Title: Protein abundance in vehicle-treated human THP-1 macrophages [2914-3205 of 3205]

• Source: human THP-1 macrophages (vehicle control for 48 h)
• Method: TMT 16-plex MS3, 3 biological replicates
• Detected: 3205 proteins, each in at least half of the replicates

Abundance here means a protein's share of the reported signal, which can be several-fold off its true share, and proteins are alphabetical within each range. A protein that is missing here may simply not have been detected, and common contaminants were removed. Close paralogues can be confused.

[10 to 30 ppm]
Medium-chain acyl-CoA ligase ACSF2, mitochondrial (ACSF2); Actin-like protein 6A (ACTL6A); Acylphosphatase-1 (ACYP1); Disintegrin and metalloproteinase domain-containing protein 10 (ADAM10); 2-aminoethanethiol dioxygenase (ADO); Adenylosuccinate synthetase isozyme 1 (ADSS1); Aftiphilin (AFTPH); Delta-1-pyrroline-5-carboxylate synthase (ALDH18A1); Alpha-1,3/1,6-mannosyltransferase ALG2 (ALG2); Ankyrin repeat and LEM domain-containing protein 2 (ANKLE2); Ankyrin repeat domain-containing protein 13A (ANKRD13A); AP-1 complex subunit sigma-1A (AP1S1); Arf-GAP with Rho-GAP domain, ANK repeat and PH domain-containing protein 3 (ARAP3); Rho GTPase-activating protein 30 (ARHGAP30); E3 ubiquitin-protein ligase ARIH2 (ARIH2); Armadillo repeat-containing protein 6 (ARMC6); Tether containing UBX domain for GLUT4 (ASPSCR1); Ubiquitin-like protein ATG12 (ATG12); Autophagy-related protein 9A (ATG9A); Potassium-transporting ATPase alpha chain 1 (ATP4A); ATPase inhibitor, mitochondrial (ATP5IF1); V-type proton ATPase subunit G 1 (ATP6V1G1).
Ataxin-2 (ATXN2); Beta-1,4-galactosyltransferase 1 (B4GALT1); Branched-chain alpha-ketoacid dehydrogenase kinase (BCKDK); Myc box-dependent-interacting protein 1 (BIN1); Golgi-resident adenosine 3',5'-bisphosphate 3'-phosphatase (BPNT2); Uncharacterized protein C1orf50 (C1orf50); Caspase recruitment domain-containing protein 8 (CARD8); Caspase-1 (CASP1); Caspase-8 (CASP8); Cystathionine beta-synthase (CBS); Coiled-coil domain-containing protein 134 (CCDC134); CD151 antigen (CD151); CD59 glycoprotein (CD59); Cyclin-dependent kinase 17 (CDK17); Cyclin-dependent kinase 6 (CDK6); Centrin-2 (CETN2); Charged multivesicular body protein 4a (CHMP4A); Charged multivesicular body protein 6 (CHMP6); Chromatin target of PRMT1 protein (CHTOP); H(+)/Cl(-) exchange transporter 7 (CLCN7); Cap-specific mRNA (nucleoside-2'-O-)-methyltransferase 1 (CMTR1); Conserved oligomeric Golgi complex subunit 5 (COG5).
COMM domain-containing protein 1 (COMMD1); COMM domain-containing protein 10 (COMMD10); COMM domain-containing protein 2 (COMMD2); COMM domain-containing protein 8 (COMMD8); COP9 signalosome complex subunit 6 (COPS6); Coronin-2B (CORO2B); Cytochrome c oxidase assembly protein COX20, mitochondrial (COX20); Copine-2 (CPNE2); Cleavage and polyadenylation specificity factor subunit 1 (CPSF1); Peroxisomal carnitine O-octanoyltransferase (CROT); Cystatin-C (CST3); RNA polymerase II subunit A C-terminal domain phosphatase (CTDP1); Cathepsin G (CTSG); Pro-cathepsin H (CTSH); Uncharacterized protein CXorf38 (CXorf38); Lanosterol 14-alpha demethylase (CYP51A1); CXXC motif containing zinc binding protein (CZIB); Probable ATP-dependent RNA helicase DDX47 (DDX47); Peroxisomal 2,4-dienoyl-CoA reductase [(3E)-enoyl-CoA-producing] (DECR2); DENN domain-containing protein 4C (DENND4C); Dehydrogenase/reductase SDR family member 1 (DHRS1); Dehydrogenase/reductase SDR family member 7B (DHRS7B).
ATP-dependent RNA helicase DHX8 (DHX8); Endoribonuclease Dicer (DICER1); DnaJ homolog subfamily B member 12 (DNAJB12); Deoxyribonuclease-2-alpha (DNASE2); Dynamin-1 (DNM1); Dedicator of cytokinesis protein 6 (DOCK6); tRNA-dihydrouridine(47) synthase [NAD(P)(+)]-like (DUS3L); Protein ecdysoneless homolog (ECD); Endonuclease/exonuclease/phosphatase family domain-containing protein 1 (EEPD1); Protein EFR3 homolog A (EFR3A); Eukaryotic translation initiation factor 1b (EIF1B); Endoglin (ENG); Histone acetyltransferase p300 (EP300); Endoplasmic reticulum lectin 1 (ERLEC1); Erlin-1 (ERLIN1); ESF1 homolog (ESF1); Exocyst complex component 7 (EXOC7); Exosome complex component CSL4 (EXOSC1); Formin-like protein 3 (FMNL3); Fibronectin (FN1); Fructosamine-3-kinase (FN3K); Fos-related antigen 1 (FOSL1).
pre-rRNA 2'-O-ribose RNA methyltransferase FTSJ3 (FTSJ3); FYVE and coiled-coil domain-containing protein 1 (FYCO1); Lysosomal alpha-glucosidase (GAA); Glutamyl-tRNA(Gln) amidotransferase subunit C, mitochondrial (GATC); Glutamine amidotransferase-like class 1 domain-containing protein 1 (GATD1); Guanylate-binding protein 1 (GBP1); Ganglioside-induced differentiation-associated protein 2 (GDAP2); Gem-associated protein 4 (GEMIN4); Gamma-glutamylaminecyclotransferase (GGACT); Growth hormone-inducible transmembrane protein (GHITM); Golgin subfamily A member 5 (GOLGA5); Glutathione peroxidase 7 (GPX7); Glutamate-rich WD repeat-containing protein 1 (GRWD1); Glycogen synthase kinase-3 beta (GSK3B); Transcription initiation factor IIA subunit 1 (GTF2A1); Histone H3.3 (H3-3A); 5'-deoxynucleotidase HDDC2 (HDDC2); Probable E3 ubiquitin-protein ligase HERC1 (HERC1); HLA class I histocompatibility antigen, alpha chain E (HLA-E); High mobility group nucleosome-binding domain-containing protein 5 (HMGN5); BLOC-2 complex member HPS6 (HPS6); Heat shock 70 kDa protein 13 (HSPA13).
Serine protease HTRA2, mitochondrial (HTRA2); Putative hydroxypyruvate isomerase (HYI); Isocitrate dehydrogenase [NAD] subunit gamma, mitochondrial (IDH3G); Immediate early response 3-interacting protein 1 (IER3IP1); NF-kappa-B essential modulator (IKBKG); Integrator complex subunit 3 (INTS3); Integrator complex subunit 6 (INTS6); Integrator complex subunit 9 (INTS9); Inositol 1,4,5-triphosphate receptor associated 2 (IRAG2); Iron-responsive element-binding protein 2 (IREB2); Importin subunit alpha-5 (KPNA1); Ragulator complex protein LAMTOR5 (LAMTOR5); Inner nuclear membrane protein Man1 (LEMD3); DNA ligase 4 (LIG4); LIM domain-containing protein 1 (LIMD1); Cell growth-regulating nucleolar protein (LYAR); Transcription factor MafF (MAFF); Alpha-mannosidase 2 (MAN2A1); MAP kinase-activated protein kinase 3 (MAPKAPK3); Myristoylated alanine-rich C-kinase substrate (MARCKS); Mitochondrial antiviral-signaling protein (MAVS); Magnesium-dependent phosphatase 1 (MDP1).
Alpha-1,6-mannosyl-glycoprotein 2-beta-N-acetylglucosaminyltransferase (MGAT2); Corrinoid adenosyltransferase MMAB (MMAB); Helicase MOV-10 (MOV10); Mannose-6-phosphate isomerase (MPI); 55 kDa erythrocyte membrane protein (MPP1); Ras-related protein M-Ras (MRAS); Double-strand break repair protein MRE11 (MRE11); Large ribosomal subunit protein uL24m (MRPL24); Large ribosomal subunit protein bL28m (MRPL28); Large ribosomal subunit protein uL29m (MRPL47); RNA-binding protein Musashi homolog 2 (MSI2); Matrix-remodeling-associated protein 7 (MXRA7); Myosin regulatory light chain 12A (MYL12A); Myosin regulatory light polypeptide 9 (MYL9); NAD kinase 2, mitochondrial (NADK2); NBAS subunit of NRZ tethering complex (NBAS); Nibrin (NBN); Protein NDRG3 (NDRG3); NADH dehydrogenase [ubiquinone] 1 alpha subcomplex subunit 8 (NDUFA8); NADH dehydrogenase [ubiquinone] iron-sulfur protein 4, mitochondrial (NDUFS4); NADH dehydrogenase [ubiquinone] iron-sulfur protein 6, mitochondrial (NDUFS6); N-myc-interactor (NMI).
Nucleolar complex protein 2 homolog (NOC2L); Cytosolic 5'-nucleotidase 3A (NT5C3A); Cancer-related nucleoside-triphosphatase (NTPCR); Cytosolic Fe-S cluster assembly factor NUBP2 (NUBP2); Nuclear pore complex protein Nup214 (NUP214); NTF2-related export protein 1 (NXT1); Prolyl 3-hydroxylase OGFOD1 (OGFOD1); Oxysterol-binding protein 2 (OSBP2); Osteopetrosis-associated transmembrane protein 1 (OSTM1); Mitochondrial inner membrane protein OXA1L (OXA1L); Succinyl-CoA:3-ketoacid coenzyme A transferase 1, mitochondrial (OXCT1); RNA polymerase II-associated factor 1 homolog (PAF1); Polyadenylate-binding protein-interacting protein 2 (PAIP2); Mitochondrial import inner membrane translocase subunit TIM16 (PAM16); Propionyl-CoA carboxylase alpha chain, mitochondrial (PCCA); Propionyl-CoA carboxylase beta chain, mitochondrial (PCCB); Programmed cell death protein 10 (PDCD10); PDZ and LIM domain protein 2 (PDLIM2); [Pyruvate dehydrogenase [acetyl-transferring]]-phosphatase 1, mitochondrial (PDP1); Protein pelota homolog (PELO); 6-phosphofructo-2-kinase/fructose-2,6-bisphosphatase 4 (PFKFB4); Geranylgeranyl transferase type-1 subunit beta (PGGT1B).
Phosphoglycerate kinase 2 (PGK2); Phosphoglucomutase-1 (PGM1); Membrane-associated progesterone receptor component 1 (PGRMC1); Phosphatidylinositol 4,5-bisphosphate 3-kinase catalytic subunit beta isoform (PIK3CB); Phosphatidylinositol 4,5-bisphosphate 3-kinase catalytic subunit gamma isoform (PIK3CG); Pyridoxine-5'-phosphate oxidase (PNPO); DNA-directed RNA polymerases I and III subunit RPAC1 (POLR1C); DNA-directed RNA polymerases I, II, and III subunit RPABC3 (POLR2H); DNA-directed RNA polymerase II subunit RPB11-a (POLR2J); DNA-directed RNA polymerase, mitochondrial (POLRMT); Liprin-alpha-1 (PPFIA1); Peptidyl-prolyl cis-trans isomerase C (PPIC); Peptidyl-prolyl cis-trans isomerase-like 4 (PPIL4); Phostensin (PPP1R18); Protein phosphatase inhibitor 2 (PPP1R2); Calcineurin subunit B type 1 (PPP3R1); Polyglutamine-binding protein 1 (PQBP1); U4/U6 small nuclear ribonucleoprotein Prp4 (PRPF4); Pre-mRNA-processing factor 6 (PRPF6); Ribose-phosphate pyrophosphokinase 2 (PRPS2); Phosphoribosyl pyrophosphate synthase-associated protein 2 (PRPSAP2); Protein PRRC2A (PRRC2A).
26S proteasome non-ATPase regulatory subunit 9 (PSMD9); Phosphatidylserine synthase 2 (PTDSS2); Phosphatidylglycerophosphatase and protein-tyrosine phosphatase 1 (PTPMT1); Receptor-type tyrosine-protein phosphatase eta (PTPRJ); Periodic tryptophan protein 2 homolog (PWP2); Peroxisomal membrane protein 2 (PXMP2); Rab GTPase-binding effector protein 1 (RABEP1); RalA-binding protein 1 (RALBP1); Rap guanine nucleotide exchange factor 1 (RAPGEF1); Probable arginine--tRNA ligase, mitochondrial (RARS2); Ras association domain-containing protein 2 (RASSF2); RNA-binding protein 47 (RBM47); RNA-binding motif, single-stranded-interacting protein 1 (RBMS1); Reticulophagy regulator 2 (RETREG2); Receptor-interacting serine/threonine-protein kinase 2 (RIPK2); Rho family-interacting cell polarization regulator 1 (RIPOR1); RING finger protein 214 (RNF214); Rho-associated protein kinase 2 (ROCK2); RNA polymerase II-associated protein 1 (RPAP1); Ribosome production factor 1 (RPF1); Ribosomal RNA processing protein 1 homolog A (RRP1); RNA polymerase-associated protein RTF1 homolog (RTF1).
Protein Smaug homolog 2 (SAMD4B); Histone deacetylase complex subunit SAP18 (SAP18); Sodium channel and clathrin linker 1 (SCLT1); Secernin-1 (SCRN1); Secernin-2 (SCRN2); Splicing regulator SDE2 (SDE2); Succinate dehydrogenase cytochrome b560 subunit, mitochondrial (SDHC); Semaphorin-7A (SEMA7A); Serpin B10 (SERPINB10); Histone-lysine N-methyltransferase SETD7 (SETD7); Splicing factor 1 (SF1); SLAIN motif-containing protein 2 (SLAIN2); Sodium-dependent phosphate transporter 2 (SLC20A2); Mitochondrial dicarboxylate carrier (SLC25A10); SWI/SNF complex subunit SMARCC1 (SMARCC1); SWI/SNF-related matrix-associated actin-dependent regulator of chromatin subfamily D member 2 (SMARCD2); Clathrin coat assembly protein AP180 (SNAP91); SNW domain-containing protein 1 (SNW1); Leukosialin (SPN); Serine/arginine-rich splicing factor 10 (SRSF10); Translocon-associated protein subunit gamma (SSR3); STAM-binding protein (STAMBP).
Striatin-interacting protein 1 (STRIP1); Striatin-3 (STRN3); Syntaxin-3 (STX3); Formylglycine-generating enzyme (SUMF1); Transcription elongation factor SPT4 (SUPT4H1); Deoxyribonuclease TATDN1 (TATDN1); TBC1 domain family member 23 (TBC1D23); Transcription elongation factor A protein 1 (TCEA1); Telomere length regulation protein TEL2 homolog (TELO2); Testis-expressed protein 2 (TEX2); Tight junction-associated protein 1 (TJAP1); Serine/threonine-protein kinase tousled-like 2 (TLK2); Transmembrane and coiled-coil domain protein 3 (TMCC3); Thioredoxin-related transmembrane protein 2 (TMX2); Mitochondrial import receptor subunit TOM5 homolog (TOMM5); Tropomyosin alpha-1 chain (TPM1); Thiopurine S-methyltransferase (TPMT); Trafficking protein particle complex subunit 2-like protein (TRAPPC2L); E3 ubiquitin-protein ligase TRIM33 (TRIM33); Cdc42-interacting protein 4 (TRIP10); Thyroid receptor-interacting protein 6 (TRIP6); tRNA (adenine(58)-N(1))-methyltransferase non-catalytic subunit TRM6 (TRMT6).
Tuberin (TSC2); Thiosulfate sulfurtransferase (TST); Twinfilin-1 (TWF1); TYRO protein tyrosine kinase-binding protein (TYROBP); Ubiquitin-conjugating enzyme E2 D1 (UBE2D1); Ubiquitin-conjugating enzyme E2 E3 (UBE2E3); Ubiquitin-conjugating enzyme E2 G1 (UBE2G1); Ubiquitin-conjugating enzyme E2 Z (UBE2Z); Regulator of nonsense transcripts 3B (UPF3B); Cytochrome b-c1 complex subunit 8 (UQCRQ); Ubiquitin carboxyl-terminal hydrolase 19 (USP19); Ubiquitin carboxyl-terminal hydrolase 24 (USP24); Ubiquitin carboxyl-terminal hydrolase 39 (USP39); Ubiquitin carboxyl-terminal hydrolase 8 (USP8); U3 small nucleolar RNA-associated protein 18 homolog (UTP18); U3 small nucleolar RNA-associated protein 4 homolog (UTP4); Vacuolar protein sorting-associated protein 33A (VPS33A); Vacuolar protein sorting-associated protein 8 homolog (VPS8); Tryptophan--tRNA ligase, mitochondrial (WARS2); Ribosome biogenesis protein WDR12 (WDR12); WD repeat-containing protein 5 (WDR5); Pre-mRNA-splicing regulator WTAP (WTAP).
Xaa-Pro aminopeptidase 3 (XPNPEP3); Tyrosine--tRNA ligase, mitochondrial (YARS2); Protein YIPF3 (YIPF3); Zinc finger CCCH domain-containing protein 18 (ZC3H18); Zinc finger protein 281 (ZNF281); Zinc finger protein 638 (ZNF638).